Oryza sativa P0519B12.23-1 (Os02g0480900 protein)

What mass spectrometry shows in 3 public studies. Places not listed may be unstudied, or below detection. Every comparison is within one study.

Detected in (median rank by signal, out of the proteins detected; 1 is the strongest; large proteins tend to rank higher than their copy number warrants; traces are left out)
• cultured cells; rank 840 of 1900 (1 study)
• leaf; rank 3900 of 7700 (2 studies, 2900 to 4900)
• seed; rank 3700 of 6000 (1 study)